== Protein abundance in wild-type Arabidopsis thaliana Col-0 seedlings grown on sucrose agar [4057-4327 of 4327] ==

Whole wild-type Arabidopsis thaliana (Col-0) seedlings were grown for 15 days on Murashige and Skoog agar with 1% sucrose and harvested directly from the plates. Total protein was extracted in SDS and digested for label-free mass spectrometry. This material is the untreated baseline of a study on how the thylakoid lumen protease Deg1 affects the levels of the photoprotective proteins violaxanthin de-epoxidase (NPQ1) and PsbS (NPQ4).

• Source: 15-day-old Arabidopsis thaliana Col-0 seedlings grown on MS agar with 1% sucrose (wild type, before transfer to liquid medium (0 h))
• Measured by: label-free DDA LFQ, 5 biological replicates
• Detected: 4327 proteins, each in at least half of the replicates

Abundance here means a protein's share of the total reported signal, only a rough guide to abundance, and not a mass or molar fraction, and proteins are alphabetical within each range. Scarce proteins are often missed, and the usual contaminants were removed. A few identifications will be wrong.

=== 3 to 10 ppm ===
gene name	accession	protein
AAE13	Q8H151	Malonate--CoA ligase
At4g23730	AT4G23730	glucose-6-phosphate 1-epimerase
At4g25730	AT4G25730	Putative rRNA methyltransferase
At5g20660	AT5G20660	Zn-dependent exopeptidases superfamily protein
KTI12	Q9LMH0	Protein KTI12 homolog
ORLIKE	Q8VYD8	Protein ORANGE-LIKE, chloroplastic
XTH22	Q38857	Xyloglucan endotransglucosylase/hydrolase protein 22

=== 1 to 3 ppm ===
gene	accession	protein name
ABA2	Q9C826	Xanthoxin dehydrogenase
ABCG22	Q93YS4	ABC transporter G family member 22
ABCI11	Q8LEF6	ABC transporter I family member 11, chloroplastic
ADT1	Q9SA96	Arogenate dehydratase/prephenate dehydratase 1, chloroplastic
ADT6	Q9SGD6	Arogenate dehydratase/prephenate dehydratase 6, chloroplastic
ALDH2B7	Q8S528	Aldehyde dehydrogenase family 2 member B7, mitochondrial
At1g04970	Q9MAU5	Putative BPI/LBP family protein At1g04970
At1g06070	AT1G06070	BZIP domain-containing protein
At1g07990	AT1G07990	Uncharacterized protein At1g07990
At1g11480	AT1G11480	Eukaryotic translation initiation factor-like protein
At1g13820	AT1G13820	Alpha/beta-Hydrolases superfamily protein
At1g15060	AT1G15060	Alpha/beta hydrolase family protein
At1g15860	AT1G15860	Defective in cullin neddylation protein
At1g16810	AT1G16810	(thale cress) hypothetical protein
At1g19110	AT1G19110	Inter-alpha-trypsin inhibitor heavy chain-like protein
At1g19430	Q9LN50	Probable methyltransferase PMT28
At1g19450	Q93YP9	Sugar transporter ERD6-like 4
At1g28670/At1g28650/At1g28640	Q38894	GDSL esterase/lipase At1g28670
At1g33610	AT1G33610	Uncharacterized protein
At1g36280	AT1G36280	Adenylosuccinate lyase
At1g48090	AT1G48090	Calcium-dependent lipid-binding family protein
At1g48210	AT1G48210	Protein kinase superfamily protein
At1g64880	AT1G64880	S5 DRBM domain-containing protein
At1g66520	AT1G66520	Methionyl-tRNA formyltransferase, mitochondrial
At1g67900	Q9C9V6	BTB/POZ domain-containing protein At1g67900
At1g69340	AT1G69340	(thale cress) hypothetical protein
At1g69460	Q8VY92	Transmembrane emp24 domain-containing protein p24delta10
At1g74320	Q8L518	Probable choline kinase 2
At1g78010	AT1G78010	TrmE-type G domain-containing protein
AT1G78880	AT1G78880	
At2g03640	AT2G03640	At2g03640
AT2G04280	AT2G04280	
At2g15860	AT2G15860	DUF7798 domain-containing protein
AT2G17240	AT2G17240	
At2g18690	AT2G18690	Transmembrane protein
AT2G18740	AT2G18740	
At2g33600	AT2G33600	CRL2
AT2G34420	AT2G34420	
At2g38000	AT2G38000	Chaperone protein dnaJ-like protein
At2g41380	AT2G41380	(thale cress) hypothetical protein
At2g42975	AT2G42975	(thale cress) hypothetical protein
At3g02220	AT3G02220	Small acidic-like protein
At3g03570	AT3G03570	(thale cress) hypothetical protein
At3g05180	Q9MAA1	GDSL esterase/lipase At3g05180
AT3G06670	AT3G06670	
At3g07570	Q0WRW8	Cytochrome b561 and DOMON domain-containing protein At3g07570
At3g07690/GPDHC1	Q9S785	Glycerol-3-phosphate dehydrogenase [NAD(+)] At3g07690, cytosolic
At3g09470	Q94AA1	UNC93-like protein 3
At3g10970	AT3G10970	Haloacid dehalogenase-like hydrolase (HAD) superfamily protein
At3g12760	AT3G12760	Defective in cullin neddylation protein
At3g14620	AT3G14620	Putative cytochrome P450
At3g15410	AT3G15410	Leucine-rich repeat (LRR) family protein
At3g18580	AT3G18580	(thale cress) hypothetical protein
At3g19240	AT3G19240	Dem protein
At3g20670/RAT5/At1g51060/…	Q9LHQ5	Probable histone H2A.2
At3g21360	Q9LIG0	Clavaminate synthase-like protein At3g21360
At3g23620	Q9LUG5	Ribosome production factor 2 homolog
At3g25805	AT3G25805	Transmembrane protein
At3g25940	AT3G25940	DNA-directed RNA polymerase subunit
At3g46220	Q9LX73	E3 UFM1-protein ligase 1 homolog
At3g50790	AT3G50790	Putative LEA protein
At3g51010	AT3G51010	(thale cress) hypothetical protein
At3g51250	Q9SD22	Senescence/dehydration-associated protein At3g51250
At3g51980	AT3G51980	Nucleotide exchange factor Fes1 domain-containing protein
At3g52470	AT3G52470	(thale cress) hypothetical protein
AT3G52660	AT3G52660	
At3g55600	AT3G55600	At3g55600
AT3G56430	AT3G56430	
At3g58470	AT3G58470	Protein-lysine N-methyltransferase At3g58470
At3g60450	AT3G60450	Phosphoglycerate mutase family protein
At3g62240	AT3G62240	Putative zinc-finger protein
At4g01290	AT4G01290	Uncharacterized protein At4g01290
At4g06599	Q8W3M6	Ubiquitin-like domain-containing CTD phosphatase
At4g11790	AT4G11790	Uncharacterized protein AT4g11790
At4g12300	AT4G12300	Cytochrome P450
At4g12770/AUXI1	Q0WQ57	Auxilin-related protein 2
At4g13615	AT4G13615	At4g13612
AT4G14000	AT4G14000	
AT4G15020	AT4G15020	
At4g17270	Q9M0M4	Putative MO25-like protein At4g17270
At4g17470	AT4G17470	Alpha/beta-Hydrolases superfamily protein
At4g18070	AT4G18070	AT4G18070 protein
At4g25290	AT4G25290	DNA photolyase
At4g26130	AT4G26130	AT4g26130/F20B18_240
At4g30600	AT4G30600	AT4g30600/F17I23_60
At4g32930	AT4G32930	Uncharacterized protein
At5g03460	AT5G03460	(thale cress) hypothetical protein
At5g04600	AT5G04600	(thale cress) hypothetical protein
At5g06220	AT5G06220	Uncharacterized protein At5g06220
At5g06360	AT5G06360	Ribosome biogenesis protein NSA2 homolog
At5g15270	AT5G15270	RNA-binding KH domain-containing protein
AT5G16280	AT5G16280	
At5g18200	Q9FK51	ADP-glucose phosphorylase
At5g20400	AT5G20400	(thale cress) hypothetical protein
At5g22120	AT5G22120	Uncharacterized protein At5g22120
At5g24840	Q8GXB7	tRNA (guanine-N(7)-)-methyltransferase
At5g25590	AT5G25590	Uncharacterized protein
AT5G44000	AT5G44000	GST C-terminal domain-containing protein
At5g45240	AT5G45240	Disease resistance protein (TIR-NBS-LRR class)
At5g48020	AT5G48020	2-oxoglutarate (2OG) and Fe(II)-dependent oxygenase superfamily protein
At5g51220	AT5G51220	Uncharacterized protein At5g51220
At5g52410	AT5G52410	Oxidoreductase/transition metal ion-binding protein
At5g53650	AT5G53650	Transmembrane protein
AT5G54940	AT5G54940	
At5g57370	AT5G57370	U4/U6.U5 small nuclear ribonucleoprotein 27kDa protein domain-containing protein
At5g58030	AT5G58030	Trafficking protein particle complex subunit
At5g59610	AT5G59610	Uncharacterized protein At5g59610
At5g67130	Q93XX5	PI-PLC X domain-containing protein At5g67130
B''ALPHA	Q9XGR4	Serine/threonine protein phosphatase 2A regulatory subunit B''alpha
B'GAMMA/B'ZETA	Q8RW96	Serine/threonine protein phosphatase 2A 59 kDa regulatory subunit B' gamma isoform
BETAC-AD	O81742	Beta-adaptin-like protein C
BGAL3	Q9SCV9	Beta-galactosidase 3
BGLU16	Q9M1D0	Beta-glucosidase 16
BGLU21	Q9C525	Beta-glucosidase 21
BOLA1	Q682I1	Protein BOLA1, chloroplastic
BRI1	O22476	Protein BRASSINOSTEROID INSENSITIVE 1
BSK3	Q8W4L3	Serine/threonine-protein kinase BSK3
CAMTA3	Q8GSA7	Calmodulin-binding transcription activator 3
CBP60B	Q9FKL6	Calmodulin-binding protein 60 B
CBSCBSPB1	Q9FMV3	CBS domain-containing protein CBSCBSPB1
CGL160	O82279	Protein CONSERVED ONLY IN THE GREEN LINEAGE 160, chloroplastic
CKL1/CKL12	P42158	Casein kinase 1-like protein 1
CLSC5	Q8RWB7	Probable methyltransferase At1g29790
COG2	F4JRR1	Conserved oligomeric Golgi complex subunit 2
CP1	Q9FDX6	Calcium-binding protein CP1
CPSF160	Q9FGR0	Cleavage and polyadenylation specificity factor subunit 1
CTN	F4I2J8	Splicing factor Cactin
CYOP	Q949P2	Probable cytosolic oligopeptidase A
CYP71B11	P58049	Cytochrome P450 71B11
CYP71B15	Q9LW27	Bifunctional dihydrocamalexate synthase/camalexin synthase
CYP71B28	Q9SAE3	Cytochrome P450 71B28
CYP72A11	Q9LUC9	Cytochrome P450 72A11
CYP72A13	Q9LUC8	Cytochrome P450 72A13
D2HGDH	O23240	D-2-hydroxyglutarate dehydrogenase, mitochondrial
DAPB2	Q8LB01	4-hydroxy-tetrahydrodipicolinate reductase 2, chloroplastic
DDB1B	O49552	DNA damage-binding protein 1b
DMP2	Q9LVF1	Protein DMP2
DMR6	Q9FLV0	Protein DOWNY MILDEW RESISTANCE 6
DYW7	Q9FXH1	Pentatricopeptide repeat-containing protein At1g19720
ECA4	Q9XES1	Calcium-transporting ATPase 4, endoplasmic reticulum-type
EIN2	Q9S814	Ethylene-insensitive protein 2
EMB514	Q8L557	Protein EMBRYO DEFECTIVE 514
EULS3	Q945P1	Ricin B-like lectin EULS3
EXPA3	O80932	Expansin-A3
FEY	F4JJR8	Dehydrogenase/reductase SDR family member FEY
FHIT	F4KEV7	Bifunctional bis(5'-adenosyl)-triphosphatase/adenylylsulfatase FHIT
FIB1	Q9FEF8	rRNA 2'-O-methyltransferase fibrillarin 1
FLA18	Q93W32	Fasciclin-like arabinogalactan protein 18
FLOT1/FLOT2	Q501E6	Flotillin-like protein 1
FPGS3	Q8W035	Folylpolyglutamate synthase
GAUT10	Q9SKT6	Probable galacturonosyltransferase 10
GB1	P49177	Guanine nucleotide-binding protein subunit beta
GBF1	P42774	G-box-binding factor 1
GDPD5	Q9C907	Glycerophosphodiester phosphodiesterase GDPD5
GEK1	Q9ZPQ3	D-aminoacyl-tRNA deacylase
GGH3	Q9ZV85	Probable gamma-glutamyl hydrolase 3
GMII	Q9LFR0	Alpha-mannosidase 2
GOS12	O22151	Golgi SNAP receptor complex member 1-2
GPX7	Q9SZ54	Putative glutathione peroxidase 7, chloroplastic
GRP23	Q9SY69	Pentatricopeptide repeat-containing protein At1g10270
GRP3	Q9SL15	Glycine-rich protein 3
HSBP	Q8GW48	Heat shock factor-binding protein
IQM1	O82645	IQ domain-containing protein IQM1
KIN14B	Q9FKP4	Kinesin-like protein KIN-14B
LIG1	Q42572	DNA ligase 1
LOG2	Q9S752	Probable E3 ubiquitin-protein ligase LOG2
LTP6	Q9LDB4	Non-specific lipid-transfer protein 6
M3KE1	Q9LJD8	MAP3K epsilon protein kinase 1
MOR1	Q94FN2	Protein MOR1
MOT2	Q0WP36	Molybdate transporter 2
NAP1	Q5S2C4	Protein NAP1
NAPRT1	Q8RWM2	Nicotinate phosphoribosyltransferase 1
ND1	P92558	NADH-ubiquinone oxidoreductase chain 1
NOA1	Q66GP9	NO-associated protein 1, chloroplastic/mitochondrial
NOC2	Q9ZPV5	Nucleolar complex-associated protein 2
NOC3	F4IDJ0	Nucleolar complex-associated protein 3
NPF6.3	Q05085	Protein NRT1/ PTR FAMILY 6.3
NSI	Q7X9V3	GCN5-related N-acetyltransferase 2, chloroplastic
NUP93A	O22224	Nuclear pore complex protein NUP93A
OPT3	O23482	Oligopeptide transporter 3
ORP3B	Q9SR33	Oxysterol-binding protein-related protein 3B
OSCA1	Q9XEA1	Hyperosmolality-gated Ca2+ permeable channel 1.1
P4H10	F4JZ24	Probable prolyl 4-hydroxylase 10
PABN1	Q93VI4	Polyadenylate-binding protein 1
PATROL1	Q8RX56	Protein unc-13 homolog
PER45	Q96522	Peroxidase 45
PER47	Q9SZB9	Peroxidase 47
PEX19-2	Q94EI3	Peroxisome biogenesis protein 19-2
PIN7	Q940Y5	Auxin efflux carrier component 7
PKL	Q9S775	CHD3-type chromatin-remodeling factor PICKLE
PLP3B	Q8LCV1	Thioredoxin domain-containing protein PLP3B
PPCS1/PPCS2	Q8GXR5	Phosphopantothenate--cysteine ligase 1
PRDA1	Q1H5E9	Protein PEP-RELATED DEVELOPMENT ARRESTED 1, chloroplastic
PRXIIC/PRXIID	Q9SRZ4	Peroxiredoxin-2C
PUB13	Q9SNC6	U-box domain-containing protein 13
PUX8	F4JPR7	Plant UBX domain-containing protein 8
PVA13	Q84WW5	Vesicle-associated protein 1-3
RABA5C/RABA5E	P28187	Ras-related protein RABA5c
RABF2A	P31582	Ras-related protein RABF2a
RABG3B	O04157	Ras-related protein RABG3b
RBOHD	Q9FIJ0	Respiratory burst oxidase homolog protein D
RER1B	O48671	Protein RER1B
RFC1	Q9C587	Replication factor C subunit 1
RH14	Q8H136	DEAD-box ATP-dependent RNA helicase 14
RH29	O49289	Putative DEAD-box ATP-dependent RNA helicase 29
RH51	Q9LIH9	DEAD-box ATP-dependent RNA helicase 51
RPL30C/RPL30A	Q9LSA3	Large ribosomal subunit protein eL30x
RPS9M	Q8L6Z4	Small ribosomal subunit protein uS9m
RPT4A	Q9SEI3	26S proteasome regulatory subunit 10B homolog A
RPT6A	Q9C5U3	26S proteasome regulatory subunit 8 homolog A
SAC9	Q7XZU0	Probable phosphoinositide phosphatase SAC9
SAT5	Q42538	Serine acetyltransferase 5
SCL30	Q8L3X8	Serine/arginine-rich SC35-like splicing factor SCL30
SCPL51	Q67Y83	Serine carboxypeptidase-like 51
SDHAF2	Q9FI44	Succinate dehydrogenase assembly factor 2, mitochondrial
SLP1	Q8L774	Shewanella-like protein phosphatase 1
SMT3	Q94JS4	24-methylenesterol C-methyltransferase 3
SPK1	Q8SAB7	Guanine nucleotide exchange factor SPIKE 1
SPMS	Q94BN2	Spermine synthase
SPY	Q96301	Probable UDP-N-acetylglucosamine--peptide N-acetylglucosaminyltransferase SPINDLY
SSRP1	Q05153	FACT complex subunit SSRP1
SWA1	O82266	Protein SLOW WALKER 1
TFIIB1	P48512	Transcription initiation factor IIB-1
THE1	Q9LK35	Receptor-like protein kinase THESEUS 1
THO2	F4IAT2	THO complex subunit 2
TIM10	Q9ZW33	Mitochondrial import inner membrane translocase subunit TIM10
TIM22-2	Q94EH2	Chloroplastic import inner membrane translocase subunit TIM22-2
U2AF65B	Q8L716	Splicing factor U2af large subunit B
U2B''	O22922	U2 small nuclear ribonucleoprotein B''
UEV1A	Q93YP0	Ubiquitin-conjugating enzyme E2 variant 1A
UGT89A2	Q9LZD8	UDP-glycosyltransferase 89A2
UGT89B1	Q9C9B0	Flavonol 3-O-glucosyltransferase UGT89B1
UKL4	O65583	Uridine kinase-like protein 4
VHA-a1	Q8RWZ7	V-type proton ATPase subunit a1
VIII-1	Q9LHE9	Myosin-1
VPS20.1	Q8GXN6	Vacuolar protein sorting-associated protein 20 homolog 1
VPS39	Q8L5Y0	Vacuolar sorting protein 39
VPS45	O49048	Vacuolar protein sorting-associated protein 45 homolog
VRN1	Q8L3W1	B3 domain-containing transcription factor VRN1
VSP2	O82122	Vegetative storage protein 2
VTE5	Q9LZ76	Phytol kinase 1, chloroplastic
WPP1	Q9FMH6	WPP domain-containing protein 1

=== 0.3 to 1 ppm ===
gene name	protein id	name
AHB1	O24520	Anaerobic nitrite reductase AHB1
ALPHA-ADR	Q8LPL6	AP-2 complex subunit alpha-1
ANTR1	O82390	Sodium-dependent phosphate transport protein 1, chloroplastic
ASIL1	Q9SYG2	Trihelix transcription factor ASIL1
At1g80930	AT1G80930	At1g80930/F23A5_23
At2g27900	AT2G27900	AT2G27900 protein
At2g32850	AT2G32850	non-specific serine/threonine protein kinase
At2g34357	AT2G34357	ARM repeat superfamily protein
At3g01980	AT3G01980	NAD(P)-binding Rossmann-fold superfamily protein
At3g08680	Q9C9Y8	Probable inactive receptor kinase At3g08680
At4g37090	AT4G37090	Uncharacterized protein
At5g16930	AT5G16930	AAA+ ATPase domain-containing protein
AT5G50310	AT5G50310	
BSK8	Q9FHD7	Serine/threonine-protein kinase BSK8
CYS5	Q41916	Cysteine proteinase inhibitor 5
HMGB1	O49595	High mobility group B protein 1
NAA25	F4KEY9	N-terminal acetyltransferase B complex auxiliary subunit NAA25
RRA3	Q9LN62	Arabinosyltransferase RRA3
RUS2	Q9SJX7	Protein root UVB sensitive 2, chloroplastic
SAC8	Q96328	Phosphoinositide phosphatase SAC8
UBL5	Q9FGZ9	Ubiquitin-like protein 5
UGT80B1	Q9XIG1	Sterol 3-beta-glucosyltransferase UGT80B1